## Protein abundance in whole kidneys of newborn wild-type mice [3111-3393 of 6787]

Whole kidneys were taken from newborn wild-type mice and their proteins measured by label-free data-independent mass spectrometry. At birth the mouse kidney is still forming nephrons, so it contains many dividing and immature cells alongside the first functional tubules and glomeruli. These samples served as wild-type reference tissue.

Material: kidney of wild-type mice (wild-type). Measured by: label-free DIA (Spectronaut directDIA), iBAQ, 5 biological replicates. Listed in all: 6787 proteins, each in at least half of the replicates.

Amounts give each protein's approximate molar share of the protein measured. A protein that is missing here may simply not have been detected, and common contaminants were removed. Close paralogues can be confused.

Armadillo-like helical domain-containing protein 3 (Armh3) [Q6PD19]: 19 ppm; Protein arginine methyltransferase NDUFAF7, mitochondrial (Ndufaf7) [Q9CWG8]: 19 ppm; Mammalian ependymin-related protein 1 (Epdr1) [Q99M71]: 19 ppm; Sorting nexin-29 (Snx29) [Q9D3S3]: 19 ppm; Interferon-induced, double-stranded RNA-activated protein kinase (Eif2ak2) [Q03963]: 19 ppm; RNA helicase (Dhx38) [Q80X98]: 19 ppm; Splicing factor, suppressor of white-apricot homolog (Sfswap) [Q3USH5]: 19 ppm; NAD-capped RNA hydrolase NUDT12 (Nudt12) [Q9DCN1]: 19 ppm; Mini-chromosome maintenance complex-binding protein (Mcmbp) [Q8R3C0]: 19 ppm; Lariat debranching enzyme (Dbr1) [Q923B1]: 19 ppm; Forkhead box protein C1 (Foxc1) [Q61572]: 19 ppm; Protein FAM91A1 (Fam91a1) [Q3UVG3]: 19 ppm; Microtubule-associated protein 1B (Map1b) [P14873]: 19 ppm; KN motif and ankyrin repeat domain-containing protein 3 (Kank3) [Q9Z1P7]: 19 ppm; Ribosomal protein S6 kinase beta-2 (Rps6kb2) [Q9Z1M4]: 19 ppm; Zinc phosphodiesterase ELAC protein 2 (Elac2) [Q80Y81]: 19 ppm; General transcription factor IIH subunit 3 (Gtf2h3) [Q8VD76]: 19 ppm; Peroxisomal membrane protein PMP34 (Slc25a17) [O70579]: 19 ppm; Sigma non-opioid intracellular receptor 1 (Sigmar1) [O55242]: 19 ppm.
Phosphatidylserine lipase ABHD16A (Abhd16a) [Q9Z1Q2]: 19 ppm; SH2 domain-containing protein 4A (Sh2d4a) [Q9D7V1]: 19 ppm; Glycine cleavage system H protein, mitochondrial (Gcsh) [Q91WK5]: 19 ppm; Heat shock 70 kDa protein 4L (Hspa4l) [P48722]: 19 ppm; Heat shock-related 70 kDa protein 2 (Hspa2) [P17156]: 19 ppm; Small ribosomal subunit protein eS26 (Rps26) [P62855]: 19 ppm; Small nuclear ribonucleoprotein G (Snrpg) [P62309]: 19 ppm; Tyrosine-protein kinase Lyn (Lyn) [P25911]: 19 ppm; CDK-activating kinase assembly factor MAT1 (Mnat1) [P51949]: 19 ppm; Transcription factor 12 (Tcf12) [Q61286]: 19 ppm; PDZ and LIM domain protein 2 (Pdlim2) [Q8R1G6]: 19 ppm; Probable ATP-dependent RNA helicase DDX56 (Ddx56) [Q9D0R4]: 19 ppm; Melanoma-associated antigen D1 (Maged1) [Q9QYH6]: 19 ppm; Cyclin-dependent kinase 6 (Cdk6) [Q64261]: 19 ppm; 1,25-dihydroxyvitamin D(3) 24-hydroxylase, mitochondrial (Cyp24a1) [Q64441]: 19 ppm; RAB7A-interacting MON1-CCZ1 complex subunit 1 (Rimoc1) [Q8BR90]: 19 ppm; Inositol polyphosphate 1-phosphatase (Inpp1) [P49442]: 19 ppm; CCR4-NOT transcription complex subunit 2 (Cnot2) [Q8C5L3]: 19 ppm; Persulfide dioxygenase ETHE1, mitochondrial (Ethe1) [Q9DCM0]: 19 ppm.
Serine/threonine-protein kinase 4 (Stk4) [Q9JI11]: 19 ppm; Galectin-related protein (Lgalsl) [Q8VED9]: 19 ppm; Beta-1,3-glucosyltransferase (B3glct) [Q8BHT6]: 19 ppm; NADP-dependent malic enzyme, mitochondrial (Me3) [Q8BMF3]: 19 ppm; Chymotrypsin-like elastase family member 2A (Cela2a) [P05208]: 19 ppm; BRO1 domain-containing protein BROX (Brox) [Q8K2Q7]: 19 ppm; Spermatogenesis-defective protein 39 homolog (Vipas39) [Q8BGQ1]: 19 ppm; Autophagy protein 5 (Atg5) [Q99J83]: 19 ppm; Gamma-glutamylcyclotransferase (Ggct) [Q9D7X8]: 19 ppm; KIF-binding protein (Kifbp) [Q6ZPU9]: 19 ppm; Spliceosome-associated protein CWC27 homolog (Cwc27) [Q3TKY6]: 18 ppm; RNA-binding protein Ro60 (RO60) [O08848]: 18 ppm; Ribonuclease P protein subunit p25-like protein (Rpp25l) [Q99JH1]: 18 ppm; Ras-related protein Rab-33B (Rab33b) [O35963]: 18 ppm; Dimethylglycine dehydrogenase, mitochondrial (Dmgdh) [Q9DBT9]: 18 ppm; RNA demethylase ALKBH5 (Alkbh5) [Q3TSG4]: 18 ppm; E3 ubiquitin-protein ligase HECTD3 (Hectd3) [Q3U487]: 18 ppm; Leucine zipper transcription factor-like protein 1 (Lztfl1) [Q9JHQ5]: 18 ppm; G kinase-anchoring protein 1 (Gkap1) [Q9JMB0]: 18 ppm.
Nuclear cap-binding protein subunit 3 (Ncbp3) [Q8BZR9]: 18 ppm; Serine/threonine-protein phosphatase 2A 56 kDa regulatory subunit alpha isoform (Ppp2r5a) [Q6PD03]: 18 ppm; Fructose-bisphosphate aldolase C (Aldoc) [P05063]: 18 ppm; DDB1- and CUL4-associated factor 5 (Dcaf5) [Q80T85]: 18 ppm; Alpha-amylase 1 (Amy1) [P00687]: 18 ppm; Leucine-rich repeat-containing protein 20 (Lrrc20) [Q8CI70]: 18 ppm; Platelet-derived growth factor receptor alpha (Pdgfra) [P26618]: 18 ppm; Cdc42 effector protein 2 (Cdc42ep2) [Q8JZX9]: 18 ppm; Alpha-catulin (Ctnnal1) [O88327]: 18 ppm; 5-oxoprolinase (Oplah) [Q8K010]: 18 ppm; Euchromatic histone lysine N-methyltransferase 2 (Ehmt2) [A2CG76]: 18 ppm; Queuosine 5'-phosphate N-glycosylase/hydrolase (QNG1) [G3X8U3]: 18 ppm; RNA polymerase II-associated factor 1 homolog (Paf1) [Q8K2T8]: 18 ppm; Pyruvate dehydrogenase protein X component, mitochondrial (Pdhx) [Q8BKZ9]: 18 ppm; Alpha-1,2-mannosyltransferase ALG9 (Alg9) [Q8VDI9]: 18 ppm; Tubulin alpha-3 chain (Tuba3a) [P05214]: 18 ppm; Target of rapamycin complex subunit LST8 (Mlst8) [Q9DCJ1]: 18 ppm; Myosin phosphatase Rho interacting protein (Mprip) [Q5SWZ5]: 18 ppm; DNA-directed RNA polymerase II subunit GRINL1A (Polr2m) [Q6P6I6]: 18 ppm.
CD82 antigen (Cd82) [P40237]: 18 ppm; Nucleolar complex protein 2 homolog (Noc2l) [J3QK52]: 18 ppm; Translation initiation factor eIF2B subunit beta (Eif2b2) [Q99LD9]: 18 ppm; GPI-anchor transamidase (Pigk) [Q9CXY9]: 18 ppm; Glutamine-rich 1 (Qrich1) [G3X8R5]: 18 ppm; Sortilin (Sort1) [Q6PHU5]: 18 ppm; Importin-11 (Ipo11) [Q8K2V6]: 18 ppm; 18S rRNA aminocarboxypropyltransferase (Tsr3) [Q5HZH2]: 18 ppm; Protein RUFY3 (Rufy3) [Q9D394]: 18 ppm; Zinc finger protein 362 (Zfp362) [B1ASA5]: 18 ppm; Peroxisomal succinyl-coenzyme A thioesterase (Acot4) [Q8BWN8]: 18 ppm; Integrin alpha-3 (Itga3) [Q62470]: 18 ppm; Zinc finger protein 219 (Znf219) [Q6IQX8]: 18 ppm; Oxysterol-binding protein-related protein 3 (Osbpl3) [Q9DBS9]: 18 ppm; Prostamide/prostaglandin F synthase (Prxl2b) [Q9DB60]: 18 ppm; Cystatin E/M (Cst6) [Q9D1B1]: 18 ppm; Solute carrier family 23 member 1 (Slc23a1) [Q9Z2J0]: 18 ppm; Fatty acid-binding protein, liver (Fabp1) [P12710]: 18 ppm; Iron-sulfur cluster assembly factor IBA57, mitochondrial (Iba57) [Q8CAK1]: 18 ppm.
Choline/ethanolamine kinase (Chkb) [O55229]: 18 ppm; TGF-beta-activated kinase 1 and MAP3K7-binding protein 1 (Tab1) [Q8CF89]: 18 ppm; Conserved oligomeric Golgi complex subunit 6 (Cog6) [A0A0R4J0L5]: 18 ppm; Transcription factor ETV6 (Etv6) [P97360]: 18 ppm; NADH dehydrogenase [ubiquinone] 1 alpha subcomplex assembly factor 3 (Ndufaf3) [Q9JKL4]: 18 ppm; Phosphatidylserine synthase 2 (Ptdss2) [Q9Z1X2]: 18 ppm; General transcription factor 3C polypeptide 1 (Gtf3c1) [Q8K284]: 18 ppm; Intraflagellar transport protein 25 homolog (Ift25) [Q9D6H2]: 18 ppm; Small integral membrane protein 8 (Smim8) [Q9CQQ0]: 18 ppm; Dolichyl-phosphate beta-glucosyltransferase (Alg5) [Q9DB25]: 18 ppm; Mechanosensitive cation channel TMEM63A (Tmem63a) [Q91YT8]: 18 ppm; [Pyruvate dehydrogenase (acetyl-transferring)] kinase isozyme 1, mitochondrial (Pdk1) [Q8BFP9]: 18 ppm; Integrin alpha-9 (Itga9) [B8JK39]: 18 ppm; Tubulin--tyrosine ligase (Ttl) [P38585]: 18 ppm; Ras homolog family member T1 (Rhot1) [F7ASU3]: 18 ppm; RUN and FYVE domain-containing protein 1 (Rufy1) [Q8BIJ7]: 18 ppm; Calcium uptake protein 1, mitochondrial (Micu1) [Q8VCX5]: 18 ppm; CAP-Gly domain-containing linker protein 1 (Clip1) [Q922J3]: 18 ppm; Uridine-cytidine kinase-like 1 (Uckl1) [Q91YL3]: 18 ppm.
non-specific serine/threonine protein kinase (Pak1) [G5E884]: 18 ppm; HIRA-interacting protein 3 (Hirip3) [Q8BLH7]: 18 ppm; Centromere/kinetochore protein zw10 homolog (Zw10) [O54692]: 18 ppm; Phosphatidylinositol 3,4,5-trisphosphate 5-phosphatase 2 (Inppl1) [Q6P549]: 18 ppm; RUS family member 1 (Rusf1) [A0A0R4J0B5]: 18 ppm; Glutathione S-transferase 3, mitochondrial (Mgst3) [Q9CPU4]: 18 ppm; Chromobox protein homolog 8 (Cbx8) [Q9QXV1]: 18 ppm; Nondiscriminating glutamyl-tRNA synthetase EARS2, mitochondrial (Ears2) [Q9CXJ1]: 18 ppm; Syntaxin-18 (Stx18) [Q8VDS8]: 18 ppm; Serine/threonine-protein kinase 10 (Stk10) [O55098]: 18 ppm; Peroxisomal sarcosine oxidase (Pipox) [Q9D826]: 18 ppm; H/ACA ribonucleoprotein complex subunit 3 (Nop10) [Q9CQS2]: 18 ppm; Poly(rC)-binding protein 3 (Pcbp3) [P57722]: 18 ppm; PHD finger protein 3 (Phf3) [B2RQG2]: 18 ppm; Regulator of microtubule dynamics protein 1 (Rmdn1) [Q9DCV4]: 18 ppm; Adaptin ear-binding coat-associated protein 2 (Necap2) [Q9D1J1]: 18 ppm; Thioredoxin domain-containing protein 15 (Txndc15) [Q6P6J9]: 18 ppm; Pleckstrin homology domain-containing family O member 2 (Plekho2) [Q8K124]: 18 ppm; Rho GTPase-activating protein 35 (Arhgap35) [Q91YM2]: 18 ppm.
Protein-glucosylgalactosylhydroxylysine glucosidase (Pgghg) [Q8BP56]: 18 ppm; Coagulation factor XIII A chain (F13a1) [Q8BH61]: 18 ppm; Endothelin-converting enzyme 1 (Ece1) [Q4PZA2]: 18 ppm; Zinc finger protein 618 (Znf618) [Q80YY7]: 18 ppm; Voltage-dependent calcium channel subunit alpha-2/delta-1 (Cacna2d1) [O08532]: 18 ppm; Heparan sulfate 2-O-sulfotransferase 1 (Hs2st1) [Q8R3H7]: 18 ppm; Glucocorticoid modulatory element-binding protein 1 (Gmeb1) [Q9JL60]: 18 ppm; Ras-related protein Rab-4A (Rab4a) [P56371]: 18 ppm; U3 small nucleolar RNA-associated protein 14 homolog A (Utp14a) [Q640M1]: 17 ppm; Protein ELYS (Ahctf1) [Q8CJF7]: 17 ppm; CREB-regulated transcription coactivator 3 (Crtc3) [Q91X84]: 17 ppm; Small ribosomal subunit protein uS12 (Rps23) [P62267]: 17 ppm; Protein MON2 homolog (Mon2) [Q80TL7]: 17 ppm; Small ribosomal subunit protein uS7m (Mrps7) [Q80X85]: 17 ppm; Histone-lysine N-methyltransferase MECOM (Mecom) [P14404]: 17 ppm; Protein phosphatase 1 regulatory subunit 1A (Ppp1r1a) [Q9ERT9]: 17 ppm; 25-hydroxyvitamin D-1 alpha hydroxylase, mitochondrial (Cyp27b1) [O35084]: 17 ppm; Myeloid differentiation primary response protein MyD88 (Myd88) [P22366]: 17 ppm; Follistatin-related protein 1 (Fstl1) [Q62356]: 17 ppm.
Protein FAM171A2 (Fam171a2) [A2A699]: 17 ppm; Golgi to ER traffic protein 4 homolog (Get4) [Q9D1H7]: 17 ppm; Integrator complex subunit 5 (Ints5) [Q8CHT3]: 17 ppm; Synaptosomal-associated protein 47 (Snap47) [Q8R570]: 17 ppm; Mitochondrial import inner membrane translocase subunit Tim10 B (Timm10b) [Q9WV96]: 17 ppm; Glucosamine-6-phosphate deaminase 2 (Gnpda2) [Q9CRC9]: 17 ppm; 5'-AMP-activated protein kinase subunit gamma-2 (Prkag2) [Q91WG5]: 17 ppm; 3'-5' RNA helicase YTHDC2 (Ythdc2) [B2RR83]: 17 ppm; Enhancer of mRNA-decapping protein 3 (Edc3) [Q8K2D3]: 17 ppm; Serine/threonine-protein phosphatase 1 regulatory subunit 10 (Ppp1r10) [Q80W00]: 17 ppm; Mitochondrial import inner membrane translocase subunit Tim17-B (Timm17b) [Q9Z0V7]: 17 ppm; Uncharacterized protein FAM241A (Fam241a) [Q9CZL2]: 17 ppm; Antiviral innate immune response receptor RIG-I (Rigi) [Q6Q899]: 17 ppm; HCLS1-associated protein X-1 (Hax1) [O35387]: 17 ppm; Ras-related protein Rab-27A (Rab27a) [Q9ERI2]: 17 ppm; Armadillo repeat-containing protein 6 (Armc6) [Q8BNU0]: 17 ppm; TSC22 domain family protein 4 (Tsc22d4) [Q9EQN3]: 17 ppm; Neuromodulin (Gap43) [P06837]: 17 ppm; Thymidine kinase, cytosolic (Tk1) [P04184]: 17 ppm.
Proteasome activator complex subunit 4 (Psme4) [Q5SSW2]: 17 ppm; Cingulin-like protein 1 (Cgnl1) [Q6AW69]: 17 ppm; Proteasome maturation protein (Pomp) [Q9CQT5]: 17 ppm; E3 SUMO-protein ligase PIAS4 (Pias4) [Q9JM05]: 17 ppm; SLAIN motif-containing protein 2 (Slain2) [Q8CI08]: 17 ppm; TATA-box-binding protein (Tbp) [P29037]: 17 ppm; Aurora kinase B (Aurkb) [O70126]: 17 ppm; Protein timeless homolog (Timeless) [Q9R1X4]: 17 ppm; DNA polymerase alpha catalytic subunit (Pola1) [P33609]: 17 ppm; Uridine phosphorylase 1 (Upp1) [P52624]: 17 ppm; Regucalcin (Rgn) [Q64374]: 17 ppm; Nucleus accumbens-associated protein 1 (Nacc1) [Q7TSZ8]: 17 ppm; ETS-related transcription factor Elf-2 (Elf2) [Q9JHC9]: 17 ppm; Integrin-linked kinase-associated serine/threonine phosphatase 2C (Ilkap) [Q8R0F6]: 17 ppm; WD repeat-containing protein 13 (Wdr13) [Q91V09]: 17 ppm; Histone acetyltransferase KAT7 (Kat7) [Q5SVQ0]: 17 ppm; Collagen alpha-1(IV) chain (Col4a1) [P02463]: 17 ppm; Dolichyl-diphosphooligosaccharide--protein glycosyltransferase subunit TUSC3 (Tusc3) [Q8BTV1]: 17 ppm; RNA-binding protein 28 (Rbm28) [Q8CGC6]: 17 ppm.
Protein C10 (Grcc10) [O35127]: 17 ppm; Probable U3 small nucleolar RNA-associated protein 11 (Utp11) [Q9CZJ1]: 17 ppm; Protein phosphatase 1H (Ppm1h) [Q3UYC0]: 17 ppm; Tyrosine-protein phosphatase non-receptor type 14 (Ptpn14) [Q62130]: 17 ppm; Ras-related protein Rab-21 (Rab21) [P35282]: 17 ppm; KH homology domain-containing protein 4 (Khdc4) [Q3TCX3]: 17 ppm; Tight junction-associated protein 1 (Tjap1) [Q9DCD5]: 17 ppm; EGF domain-specific O-linked N-acetylglucosamine transferase (Eogt) [Q8BYW9]: 17 ppm; Poly(A) binding protein, cytoplasmic 4-like (Pabpc4l) [G5E8X2]: 17 ppm; Proline-rich protein 3 (Prr3) [Q811B5]: 17 ppm; Vacuolar protein sorting-associated protein 52 homolog (Vps52) [Q8C754]: 17 ppm; Methylsterol monooxygenase 1 (Msmo1) [Q9CRA4]: 17 ppm; Mitochondrial chaperone BCS1 (Bcs1l) [Q9CZP5]: 17 ppm; Nicotinate phosphoribosyltransferase (Naprt) [Q8CC86]: 17 ppm; Chitinase-3-like protein 1 (Chi3l1) [Q61362]: 17 ppm; Acyl-coenzyme A thioesterase THEM4 (Them4) [Q3UUI3]: 17 ppm; Complement component C1q receptor (Cd93) [O89103]: 17 ppm; tRNA (34-2'-O)-methyltransferase regulator WDR6 (Wdr6) [Q99ME2]: 17 ppm; Mitoguardin 2 (Miga2) [Q8BK03]: 17 ppm.
Arginyl-tRNA--protein transferase 1 (Ate1) [A0A1L1SQ41]: 17 ppm; Centromere protein V (Cenpv) [Q9CXS4]: 17 ppm; Ubiquitin-associated domain-containing protein 1 (Ubac1) [Q8VDI7]: 17 ppm; Vacuolar protein sorting-associated protein 33B (Vps33b) [P59016]: 17 ppm; YTH domain-containing protein 1 (Ythdc1) [E9Q5K9]: 16 ppm; Trafficking protein particle complex subunit 12 (Trappc12) [Q8K2L8]: 16 ppm; Non-SMC condensin I complex, subunit G (Ncapg) [E9PWG6]: 16 ppm; Fras1 related extracellular matrix protein 1 (Frem1) [E9Q5Z7]: 16 ppm; Raftlin-2 (Rftn2) [Q8CHX7]: 16 ppm; Ribosome biogenesis protein NOP53 (Nop53) [Q8BK35]: 16 ppm; Ribosome-releasing factor 2, mitochondrial (Gfm2) [Q8R2Q4]: 16 ppm; RNA-binding protein 27 (Rbm27) [Q5SFM8]: 16 ppm; Esterase OVCA2 (Ovca2) [Q9D7E3]: 16 ppm; Nephronectin (Npnt) [Q91V88]: 16 ppm; G-protein-signaling modulator 3 (Gpsm3) [Q3U1Z5]: 16 ppm; Embigin (Emb) [P21995]: 16 ppm; Nucleolar GTP-binding protein 2 (Gnl2) [Q99LH1]: 16 ppm; EF-hand domain-containing protein D1 (Efhd1) [Q9D4J1]: 16 ppm; Tubby-related protein 3 (Tulp3) [O88413]: 16 ppm.
Nuclear valosin-containing protein-like (Nvl) [Q9DBY8]: 16 ppm; DNA replication complex GINS protein PSF1 (Gins1) [Q9CZ15]: 16 ppm; Ribonuclease H2 subunit C (Rnaseh2c) [Q9CQ18]: 16 ppm; RNA helicase (Dhx35) [A2ACQ1]: 16 ppm; Sterile alpha motif domain containing 4B (Samd4b) [G5E8A7]: 16 ppm; Carboxypeptidase B2 (Cpb2) [Q9JHH6]: 16 ppm; Corrinoid adenosyltransferase MMAB (Mmab) [Q9D273]: 16 ppm; Synaptophysin-like protein (Sypl) [D6RFU9]: 16 ppm; FHF complex subunit HOOK interacting protein 2A (Fhip2a) [Q8CDM8]: 16 ppm; ADP-ribose glycohydrolase MACROD1 (Macrod1) [Q922B1]: 16 ppm; Small ribosomal subunit protein eS27-like (Rps27l) [Q6ZWY3]: 16 ppm; Sterol O-acyltransferase 1 (Soat1) [Q61263]: 16 ppm; Trans-1,2-dihydrobenzene-1,2-diol dehydrogenase (Dhdh) [Q9DBB8]: 16 ppm; Transcription initiation factor TFIID subunit 9 (Taf9) [Q8VI33]: 16 ppm; Secretory carrier-associated membrane protein 2 (Scamp2) [Q9ERN0]: 16 ppm; PITH domain-containing protein 1 (Pithd1) [Q8BWR2]: 16 ppm; N-acylethanolamine-hydrolyzing acid amidase (Naaa) [Q9D7V9]: 16 ppm; Peroxisomal coenzyme A diphosphatase NUDT7 (Nudt7) [Q99P30]: 16 ppm; Coiled-coil domain-containing protein 102A (Ccdc102a) [Q3TMW1]: 16 ppm.
Band 4.1-like protein 5 (Epb41l5) [Q8BGS1]: 16 ppm; Golgi-resident adenosine 3',5'-bisphosphate 3'-phosphatase (Bpnt2) [Q80V26]: 16 ppm; Kelch-like ECH-associated protein 1 (Keap1) [Q9Z2X8]: 16 ppm; MKI67 FHA domain-interacting nucleolar phosphoprotein (Nifk) [Q91VE6]: 16 ppm; Band 3 anion transport protein (Slc4a1) [P04919]: 16 ppm; Probable RNA/DNA demethylase ALKBH6 (Alkbh6) [Q8K2U2]: 16 ppm; Golgin subfamily A member 7 (Golga7) [Q91W53]: 16 ppm; Cyclin-dependent kinase 18 (Cdk18) [Q04899]: 16 ppm; Cytochrome c oxidase assembly protein COX16 homolog, mitochondrial (Gm20498) [E9PVN6]: 16 ppm; Nipped-B-like protein (Nipbl) [Q6KCD5]: 16 ppm; CCR4-NOT transcription complex subunit 11 (Cnot11) [Q9CWN7]: 16 ppm; tRNA methyltransferase 10 homolog C (Trmt10c) [Q3UFY8]: 16 ppm; MLV-related proviral Env polyprotein (P10404): 16 ppm; Caspase-7 (Casp7) [P97864]: 16 ppm; Ferroptosis suppressor protein 1 (Aifm2) [Q8BUE4]: 16 ppm; Amyloid-beta precursor protein (App) [P12023]: 16 ppm; Ribosomal RNA-processing protein 7 homolog A (Rrp7a) [Q9D1C9]: 16 ppm; Lysophospholipid acyltransferase 5 (Lpcat3) [Q91V01]: 16 ppm; Palmitoyltransferase ZDHHC13 (Zdhhc13) [Q9CWU2]: 16 ppm.
Carboxypeptidase M (Cpm) [Q80V42]: 16 ppm; Ubiquitin-protein ligase E3C (Ube3c) [Q80U95]: 16 ppm; Retinol dehydrogenase 19 (Rdh19) [G5E8H9]: 16 ppm; GPALPP motifs-containing protein 1 (Gpalpp1) [Q69ZC8]: 16 ppm; Active breakpoint cluster region-related protein (Abr) [A0A571BG95]: 16 ppm; Ankyrin repeat domain-containing protein 40 (Ankrd40) [Q5SUE8]: 16 ppm; Caspase-9 (Casp9) [Q8C3Q9]: 16 ppm; Mediator of RNA polymerase II transcription subunit 4 (Med4) [Q9CQA5]: 16 ppm; Pleckstrin homology-like domain family B member 2 (Phldb2) [Q8K1N2]: 16 ppm; THO complex subunit 3 (Thoc3) [Q8VE80]: 16 ppm; Rab-like protein 2A (Rabl2) [E9Q9D5]: 16 ppm; ATPase WRNIP1 (Wrnip1) [Q91XU0]: 16 ppm; Protein CEBPZOS (Cebpzos) [Q8BTE5]: 16 ppm; F-actin-uncapping protein LRRC16A (Carmil1) [Q6EDY6]: 16 ppm; Tubulin alpha-1C chain (Tuba1c) [P68373]: 16 ppm; Heat shock 70 kDa protein 13 (Hspa13) [Q8BM72]: 16 ppm; Dimethyladenosine transferase 1, mitochondrial (Tfb1m) [Q8JZM0]: 16 ppm.